**Serine/threonine-protein kinase 12 (BHP), Arabidopsis thaliana**

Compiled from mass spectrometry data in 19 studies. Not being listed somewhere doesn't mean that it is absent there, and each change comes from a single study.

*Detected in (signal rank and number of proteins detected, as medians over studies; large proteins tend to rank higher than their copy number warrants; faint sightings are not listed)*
- cell suspension culture | no. 2500 of 4800 (1 study)
- root | no. 3100 of 6600 (5 studies, 2600 to 4000)
- leaf | no. 2700 of 4300 (1 study)
- shoot | no. 3400 of 6100 (2 studies, 2800 to 4000)
- seedling | no. 3300 of 5600 (6 studies, 1200 to 3500)
- whole plant | no. 4200 of 8500 (2 studies, 4100 to 4300)

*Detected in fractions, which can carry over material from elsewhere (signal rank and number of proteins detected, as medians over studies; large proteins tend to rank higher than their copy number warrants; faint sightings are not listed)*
- cultured cells, clathrin-coated vesicles | no. 610 of 3400 (1 study)

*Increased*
- seedlings of Arabidopsis thaliana Col-0 | gun1-101 clpc1 double mutant (20 days) vs wild type (11 days) | quantified only in gun1 clpc1 double (n=3)
- seedlings of Arabidopsis thaliana Col-0 | 150 mM NaCl for 2 days vs untreated, in Col-0 | quantified only in Col-0 salt (n=3)

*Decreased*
- whole seedlings of Arabidopsis thaliana Col-0 grown 3 days in the dark | 48 h white light vs 0 h (etiolated) | 2.5-fold (n=3)
- Arabidopsis thaliana Col-0 plants | carbon starvation vs control with carbon | 2.4-fold (n=4)
- Arabidopsis thaliana plants | carbon starvation vs control with carbon, in atg8 nine-gene mutant | 1.5-fold (n=4)

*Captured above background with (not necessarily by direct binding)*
- streptavidin pull-downs from 7-day-old Arabidopsis thaliana seedlings expressing TurboID-Venus-ROP6 vs streptavidin pull-downs from 7-day-old Arabidopsis thaliana seedlings expressing TurboID-YFP | TurboID-ROP6 pull-down vs TurboID-YFP alone, both mock-treated | 8.2-fold (n=3)
- streptavidin pull-downs from 7-day-old Arabidopsis thaliana seedlings expressing TurboID-Venus-ROP6 vs streptavidin pull-downs from 7-day-old Arabidopsis thaliana seedlings expressing TurboID-YFP | TurboID-ROP6 pull-down vs TurboID-YFP alone, both IAA-treated | 4.3-fold (n=3)

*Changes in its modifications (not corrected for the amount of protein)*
- S453 phosphorylation (Q93Z30): Arabidopsis thaliana suspension cell cultures | phosphite vs phosphate-starved | 17-fold higher (n=3)
- S453 phosphorylation (Q93Z30): Arabidopsis thaliana suspension cell cultures | phosphate vs phosphite | 7.6-fold lower (n=3)